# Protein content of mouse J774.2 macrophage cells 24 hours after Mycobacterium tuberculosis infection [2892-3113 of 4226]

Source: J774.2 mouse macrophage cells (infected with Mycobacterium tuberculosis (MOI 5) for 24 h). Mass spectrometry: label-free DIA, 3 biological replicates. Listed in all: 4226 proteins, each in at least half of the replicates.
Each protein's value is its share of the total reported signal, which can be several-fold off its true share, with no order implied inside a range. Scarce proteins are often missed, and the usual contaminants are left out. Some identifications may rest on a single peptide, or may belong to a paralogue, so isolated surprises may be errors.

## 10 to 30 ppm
{"Symbol": "Aars2", "Name": "Alanine--tRNA ligase, mitochondrial"}
{"Symbol": "Acbd5", "Name": "Acyl-CoA-binding domain-containing protein 5"}
{"Symbol": "Actr10", "Name": "Actin-related protein 10"}
{"Symbol": "Adam9", "Name": "Disintegrin and metalloproteinase domain-containing protein 9"}
{"Symbol": "Adissp", "Name": "Adipose-secreted signaling protein"}
{"Symbol": "Adnp", "Name": "Activity-dependent neuroprotector homeobox protein"}
{"Symbol": "Adprs", "Name": "ADP-ribosylhydrolase ARH3"}
{"Symbol": "Ahctf1", "Name": "Protein ELYS"}
{"Symbol": "Aldh3b1", "Name": "Aldehyde dehydrogenase family 3 member B1"}
{"Symbol": "Alkbh3", "Name": "Alpha-ketoglutarate-dependent dioxygenase alkB homolog 3"}
{"Symbol": "Arln", "Name": "Sarcoplasmic/endoplasmic reticulum calcium ATPase regulator ARLN"}
{"Symbol": "Armc10", "Name": "Armadillo repeat-containing protein 10"}
{"Symbol": "Armc6", "Name": "Armadillo repeat-containing protein 6"}
{"Symbol": "Atp2a3", "Name": "Sarcoplasmic/endoplasmic reticulum calcium ATPase 3"}
{"Symbol": "Atrx", "Name": "Transcriptional regulator ATRX"}
{"Symbol": "Baz1a", "Name": "Bromodomain adjacent to zinc finger domain protein 1A"}
{"Symbol": "C1qc", "Name": "Complement C1q subcomponent subunit C"}
{"Symbol": "C3ar1", "Name": "C3a anaphylatoxin chemotactic receptor"}
{"Symbol": "Casp9", "Name": "Caspase-9"}
{"Symbol": "Cbl", "Name": "E3 ubiquitin-protein ligase CBL"}
{"Symbol": "Cc2d1b", "Name": "Coiled-coil and C2 domain-containing protein 1B"}
{"Symbol": "Ccdc51", "Name": "Mitochondrial potassium channel"}
{"Symbol": "Ccdc93", "Name": "Coiled-coil domain-containing protein 93"}
{"Symbol": "Ccdc97", "Name": "Coiled-coil domain-containing protein 97"}
{"Symbol": "Cd5", "Name": "T-cell surface glycoprotein CD5"}
{"Symbol": "Cd82", "Name": "CD82 antigen"}
{"Symbol": "Cd86", "Name": "T-lymphocyte activation antigen CD86"}
{"Symbol": "Cdk9", "Name": "Cyclin-dependent kinase 9"}
{"Symbol": "Cers5", "Name": "Ceramide synthase 5"}
{"Symbol": "Cfp", "Name": "Properdin"}
{"Symbol": "Clasp2", "Name": "CLIP-associating protein 2"}
{"Symbol": "Clec4d", "Name": "C-type lectin domain family 4 member D"}
{"Symbol": "Clec7a", "Name": "C-type lectin domain family 7 member A"}
{"Symbol": "Cnn2", "Name": "Calponin-2"}
{"Symbol": "Cog6", "Name": "Conserved oligomeric Golgi complex subunit 6"}
{"Symbol": "Cops7a", "Name": "COP9 signalosome complex subunit 7a"}
{"Symbol": "Cr1l", "Name": "Complement component receptor 1-like protein"}
{"Symbol": "Cradd", "Name": "Death domain-containing protein CRADD"}
{"Symbol": "Cryzl1", "Name": "Quinone oxidoreductase-like protein 1"}
{"Symbol": "Cux1", "Name": "Homeobox protein cut-like 1"}
{"Symbol": "Ddx20", "Name": "Probable ATP-dependent RNA helicase DDX20"}
{"Symbol": "Ddx52", "Name": "Probable ATP-dependent RNA helicase DDX52"}
{"Symbol": "Def6", "Name": "Differentially expressed in FDCP 6"}
{"Symbol": "Dhx30", "Name": "ATP-dependent RNA helicase DHX30"}
{"Symbol": "Dr1", "Name": "Protein Dr1"}
{"Symbol": "Dtx3l", "Name": "E3 ubiquitin-protein ligase DTX3L"}
{"Symbol": "Dus3l", "Name": "tRNA-dihydrouridine(47) synthase [NAD(P)(+)]-like"}
{"Symbol": "Eci2", "Name": "Enoyl-CoA delta isomerase 2"}
{"Symbol": "Emc3", "Name": "ER membrane protein complex subunit 3"}
{"Symbol": "Eml4", "Name": "Echinoderm microtubule-associated protein-like 4"}
{"Symbol": "Erlin1", "Name": "Erlin-1"}
{"Symbol": "Exosc3", "Name": "Exosome complex component RRP40"}
{"Symbol": "Fam114a2", "Name": "Protein FAM114A2"}
{"Symbol": "Fbxo22", "Name": "F-box only protein 22"}
{"Symbol": "Fkbp15", "Name": "FK506-binding protein 15"}
{"Symbol": "Gbp3", "Name": "Guanylate-binding protein 3"}
{"Symbol": "Gemin2", "Name": "Gem-associated protein 2"}
{"Symbol": "Get4", "Name": "Golgi to ER traffic protein 4 homolog"}
{"Symbol": "Glipr1", "Name": "Glioma pathogenesis-related protein 1"}
{"Symbol": "Golga3", "Name": "Golgin subfamily A member 3"}
{"Symbol": "Gpr107", "Name": "Protein GPR107"}
{"Symbol": "Gvin1", "Name": "Interferon-induced very large GTPase 1"}
{"Symbol": "H2ac21", "Name": "Histone H2A type 2-B"}
{"Symbol": "Helz2", "Name": "3'-5' exoribonuclease HELZ2"}
{"Symbol": "Hip1", "Name": "Huntingtin-interacting protein 1"}
{"Symbol": "Hook3", "Name": "Protein Hook homolog 3"}
{"Symbol": "Hspa4l", "Name": "Heat shock 70 kDa protein 4L"}
{"Symbol": "Ifit2", "Name": "Interferon-induced protein with tetratricopeptide repeats 2"}
{"Symbol": "Igbp1", "Name": "Immunoglobulin-binding protein 1"}
{"Symbol": "Impdh1", "Name": "Inosine-5'-monophosphate dehydrogenase 1"}
{"Symbol": "Irag2", "Name": "Inositol 1,4,5-triphosphate receptor associated 2"}
{"Symbol": "Irak4", "Name": "Interleukin-1 receptor-associated kinase 4"}
{"Symbol": "Irf3", "Name": "Interferon regulatory factor 3"}
{"Symbol": "Jmjd1c", "Name": "Probable JmjC domain-containing histone demethylation protein 2C"}
{"Symbol": "Kat7", "Name": "Histone acetyltransferase KAT7"}
{"Symbol": "Kdm1a", "Name": "Lysine-specific histone demethylase 1A"}
{"Symbol": "Khdc4", "Name": "KH homology domain-containing protein 4"}
{"Symbol": "Kifc1", "Name": "Kinesin-like protein KIFC1"}
{"Symbol": "Klc1", "Name": "Kinesin light chain 1"}
{"Symbol": "Knl1", "Name": "Outer kinetochore KNL1 complex subunit KNL1"}
{"Symbol": "Lrch3", "Name": "DISP complex protein LRCH3"}
{"Symbol": "LRWD1", "Name": "Leucine-rich repeat and WD repeat-containing protein 1"}
{"Symbol": "Lsm1", "Name": "U6 snRNA-associated Sm-like protein LSm1"}
{"Symbol": "Lsm14a", "Name": "Protein LSM14 homolog A"}
{"Symbol": "Ltn1", "Name": "E3 ubiquitin-protein ligase listerin"}
{"Symbol": "Ltv1", "Name": "Protein LTV1 homolog"}
{"Symbol": "Lztfl1", "Name": "Leucine zipper transcription factor-like protein 1"}
{"Symbol": "Map2k4", "Name": "Dual specificity mitogen-activated protein kinase kinase 4"}
{"Symbol": "Mark2", "Name": "Serine/threonine-protein kinase MARK2"}
{"Symbol": "Mccc1", "Name": "Methylcrotonoyl-CoA carboxylase subunit alpha, mitochondrial"}
{"Symbol": "Mcrip1", "Name": "Mapk-regulated corepressor-interacting protein 1"}
{"Symbol": "Mcub", "Name": "Calcium uniporter regulatory subunit MCUb, mitochondrial"}
{"Symbol": "Mgst3", "Name": "Glutathione S-transferase 3, mitochondrial"}
{"Symbol": "Mia3", "Name": "Transport and Golgi organization protein 1 homolog"}
{"Symbol": "Mmp9", "Name": "Matrix metalloproteinase-9"}
{"Symbol": "Mms19", "Name": "MMS19 nucleotide excision repair protein homolog"}
{"Symbol": "Mob4", "Name": "MOB-like protein phocein"}
{"Symbol": "Mrpl11", "Name": "Large ribosomal subunit protein uL11m"}
{"Symbol": "Mrpl30", "Name": "Large ribosomal subunit protein uL30m"}
{"Symbol": "Mrpl32", "Name": "Large ribosomal subunit protein bL32m"}
{"Symbol": "Mrpl48", "Name": "Large ribosomal subunit protein mL48"}
{"Symbol": "Mt2", "Name": "Metallothionein-2"}
{"Symbol": "Mtnd5", "Name": "NADH-ubiquinone oxidoreductase chain 5"}
{"Symbol": "Naa30", "Name": "N-alpha-acetyltransferase 30"}
{"Symbol": "Naa40", "Name": "N-alpha-acetyltransferase 40"}
{"Symbol": "Ndc1", "Name": "Nucleoporin NDC1"}
{"Symbol": "Ndufa11", "Name": "NADH dehydrogenase [ubiquinone] 1 alpha subcomplex subunit 11"}
{"Symbol": "Ndufs7", "Name": "NADH dehydrogenase [ubiquinone] iron-sulfur protein 7, mitochondrial"}
{"Symbol": "Nom1", "Name": "Nucleolar MIF4G domain-containing protein 1"}
{"Symbol": "Nsrp1", "Name": "Nuclear speckle splicing regulatory protein 1"}
{"Symbol": "Ntmt1", "Name": "N-terminal Xaa-Pro-Lys N-methyltransferase 1"}
{"Symbol": "Ntpcr", "Name": "Cancer-related nucleoside-triphosphatase homolog"}
{"Symbol": "Nup210", "Name": "Nuclear pore membrane glycoprotein 210"}
{"Symbol": "Opa1", "Name": "Dynamin-like GTPase OPA1, mitochondrial"}
{"Symbol": "Orc4", "Name": "Origin recognition complex subunit 4"}
{"Symbol": "Otud4", "Name": "OTU domain-containing protein 4"}
{"Symbol": "Oxa1l", "Name": "Mitochondrial inner membrane protein OXA1L"}
{"Symbol": "Paip1", "Name": "Polyadenylate-binding protein-interacting protein 1"}
{"Symbol": "Palld", "Name": "Palladin"}
{"Symbol": "Parn", "Name": "Poly(A)-specific ribonuclease PARN"}
{"Symbol": "Parp10", "Name": "Protein mono-ADP-ribosyltransferase PARP10"}
{"Symbol": "Pc", "Name": "Pyruvate carboxylase, mitochondrial"}
{"Symbol": "Pdcl", "Name": "Phosducin-like protein"}
{"Symbol": "Pdlim7", "Name": "PDZ and LIM domain protein 7"}
{"Symbol": "Peak1", "Name": "Inactive tyrosine-protein kinase PEAK1"}
{"Symbol": "Pecr", "Name": "Peroxisomal trans-2-enoyl-CoA reductase"}
{"Symbol": "Phf10", "Name": "PHD finger protein 10"}
{"Symbol": "Piezo2", "Name": "Piezo-type mechanosensitive ion channel component 2"}
{"Symbol": "Pik3c2a", "Name": "Phosphatidylinositol 4-phosphate 3-kinase C2 domain-containing subunit alpha"}
{"Symbol": "Pip4k2c", "Name": "Phosphatidylinositol 5-phosphate 4-kinase type-2 gamma"}
{"Symbol": "Plbd2", "Name": "Putative phospholipase B-like 2"}
{"Symbol": "Plekha2", "Name": "Pleckstrin homology domain-containing family A member 2"}
{"Symbol": "Pofut1", "Name": "GDP-fucose protein O-fucosyltransferase 1"}
{"Symbol": "Pofut2", "Name": "GDP-fucose protein O-fucosyltransferase 2"}
{"Symbol": "Pole2", "Name": "DNA polymerase epsilon subunit 2"}
{"Symbol": "Polr2g", "Name": "DNA-directed RNA polymerase II subunit RPB7"}
{"Symbol": "Ppil3", "Name": "Peptidyl-prolyl cis-trans isomerase-like 3"}
{"Symbol": "Ppp2r1b", "Name": "Serine/threonine-protein phosphatase 2A 65 kDa regulatory subunit A beta isoform"}
{"Symbol": "Prkra", "Name": "Interferon-inducible double-stranded RNA-dependent protein kinase activator A"}
{"Symbol": "Prorsd1", "Name": "Prolyl-tRNA synthetase associated domain-containing protein 1"}
{"Symbol": "Prrc1", "Name": "Protein PRRC1"}
{"Symbol": "Psd4", "Name": "PH and SEC7 domain-containing protein 4"}
{"Symbol": "Ptk2", "Name": "Focal adhesion kinase 1"}
{"Symbol": "Ptp4a2", "Name": "Protein tyrosine phosphatase type IVA 2"}
{"Symbol": "Pym1", "Name": "Partner of Y14 and mago"}
{"Symbol": "Rab5if", "Name": "GEL complex subunit OPTI"}
{"Symbol": "Rabggta", "Name": "Geranylgeranyl transferase type-2 subunit alpha"}
{"Symbol": "Rbm15", "Name": "RNA-binding protein 15"}
{"Symbol": "Rbm22", "Name": "Pre-mRNA-splicing factor RBM22"}
{"Symbol": "Ric8a", "Name": "Chaperone Ric-8A"}
{"Symbol": "Riok1", "Name": "Serine/threonine-protein kinase RIO1"}
{"Symbol": "Rpl37", "Name": "Large ribosomal subunit protein eL37"}
{"Symbol": "Rprd1a", "Name": "Regulation of nuclear pre-mRNA domain-containing protein 1A"}
{"Symbol": "Rrm2", "Name": "Ribonucleoside-diphosphate reductase subunit M2"}
{"Symbol": "Sap30", "Name": "Histone deacetylase complex subunit SAP30"}
{"Symbol": "Sec23a", "Name": "Protein transport protein Sec23A"}
{"Symbol": "Sec61g", "Name": "Protein transport protein Sec61 subunit gamma"}
{"Symbol": "Selenof", "Name": "Selenoprotein F"}
{"Symbol": "Serpinf1", "Name": "Pigment epithelium-derived factor"}
{"Symbol": "Sfr1", "Name": "Swi5-dependent recombination DNA repair protein 1 homolog"}
{"Symbol": "Slc2a6", "Name": "Solute carrier family 2, facilitated glucose transporter member 6"}
{"Symbol": "Slc30a1", "Name": "Proton-coupled zinc antiporter SLC30A1"}
{"Symbol": "Slc38a10", "Name": "Solute carrier family 38 member 10"}
{"Symbol": "Slc4a7", "Name": "Sodium bicarbonate cotransporter 3"}
{"Symbol": "Slc7a8", "Name": "Large neutral amino acids transporter small subunit 2"}
{"Symbol": "Smarcad1", "Name": "SWI/SNF-related matrix-associated actin-dependent regulator of chromatin subfamily A containing DEAD/H box 1"}
{"Symbol": "Smg9", "Name": "Nonsense-mediated mRNA decay factor SMG9"}
{"Symbol": "Smpd4", "Name": "Sphingomyelin phosphodiesterase 4"}
{"Symbol": "Snf8", "Name": "Vacuolar-sorting protein SNF8"}
{"Symbol": "Snx4", "Name": "Sorting nexin-4"}
{"Symbol": "Sord", "Name": "Sorbitol dehydrogenase"}
{"Symbol": "Specc1", "Name": "Cytospin-B"}
{"Symbol": "Stam2", "Name": "Signal transducing adapter molecule 2"}
{"Symbol": "Stambp", "Name": "STAM-binding protein"}
{"Symbol": "Stmp1", "Name": "Short transmembrane mitochondrial protein 1"}
{"Symbol": "Strn4", "Name": "Striatin-4"}
{"Symbol": "Stx6", "Name": "Syntaxin-6"}
{"Symbol": "Suz12", "Name": "Polycomb protein Suz12"}
{"Symbol": "Tap2", "Name": "Antigen peptide transporter 2"}
{"Symbol": "Tasl", "Name": "TLR adapter interacting with SLC15A4 on the lysosome"}
{"Symbol": "Tax1bp1", "Name": "Tax1-binding protein 1 homolog"}
{"Symbol": "Tbc1d23", "Name": "TBC1 domain family member 23"}
{"Symbol": "Tex10", "Name": "Testis-expressed protein 10"}
{"Symbol": "Thoc7", "Name": "THO complex subunit 7 homolog"}
{"Symbol": "Tkfc", "Name": "Triokinase/FMN cyclase"}
{"Symbol": "Tma16", "Name": "Translation machinery-associated protein 16"}
{"Symbol": "Tmem165", "Name": "Putative divalent cation/proton antiporter TMEM165"}
{"Symbol": "Tmem214", "Name": "Transmembrane protein 214"}
{"Symbol": "Tmem256", "Name": "Transmembrane protein 256"}
{"Symbol": "Tmod2", "Name": "Tropomodulin-2"}
{"Symbol": "Tomm22", "Name": "Mitochondrial import receptor subunit TOM22 homolog"}
{"Symbol": "Tor1aip2", "Name": "Torsin-1A-interacting protein 2, isoform IFRG15"}
{"Symbol": "Tpm1", "Name": "Tropomyosin alpha-1 chain"}
{"Symbol": "Tpx2", "Name": "Targeting protein for Xklp2"}
{"Symbol": "Trmt1", "Name": "tRNA (guanine(26)-N(2))-dimethyltransferase"}
{"Symbol": "Tsen34", "Name": "tRNA-splicing endonuclease subunit Sen34"}
{"Symbol": "Ube2o", "Name": "(E3-independent) E2 ubiquitin-conjugating enzyme UBE2O"}
{"Symbol": "Uckl1", "Name": "Uridine-cytidine kinase-like 1"}
{"Symbol": "Unc13c", "Name": "Protein unc-13 homolog C"}
{"Symbol": "Urod", "Name": "Uroporphyrinogen decarboxylase"}
{"Symbol": "Utp14a", "Name": "U3 small nucleolar RNA-associated protein 14 homolog A"}
{"Symbol": "Utp25", "Name": "U3 small nucleolar RNA-associated protein 25 homolog"}
{"Symbol": "Utp3", "Name": "Something about silencing protein 10"}
{"Symbol": "Uvrag", "Name": "UV radiation resistance-associated protein"}
{"Symbol": "Uxt", "Name": "Protein UXT"}
{"Symbol": "Vamp2", "Name": "Vesicle-associated membrane protein 2"}
{"Symbol": "Vav3", "Name": "Guanine nucleotide exchange factor VAV3"}
{"Symbol": "Vmp1", "Name": "Vacuole membrane protein 1"}
{"Symbol": "Vps26c", "Name": "Vacuolar protein sorting-associated protein 26C"}
{"Symbol": "Vps37c", "Name": "Vacuolar protein sorting-associated protein 37C"}
{"Symbol": "Vps41", "Name": "Vacuolar protein sorting-associated protein 41 homolog"}
{"Symbol": "Vps51", "Name": "Vacuolar protein sorting-associated protein 51 homolog"}
{"Symbol": "Vti1a", "Name": "Vesicle transport through interaction with t-SNAREs homolog 1A"}
{"Symbol": "Wapl", "Name": "Wings apart-like protein homolog"}
{"Symbol": "Washc4", "Name": "WASH complex subunit 4"}
{"Symbol": "Washc5", "Name": "WASH complex subunit 5"}
{"Symbol": "Wipi2", "Name": "WD repeat domain phosphoinositide-interacting protein 2"}
{"Symbol": "Yars2", "Name": "Tyrosine--tRNA ligase, mitochondrial"}
{"Symbol": "Yy1", "Name": "Transcriptional repressor protein YY1"}
{"Symbol": "Zfr", "Name": "Zinc finger RNA-binding protein"}
{"Symbol": "Znf706", "Name": "Zinc finger protein 706"}
{"Symbol": "Znf830", "Name": "Zinc finger protein 830"}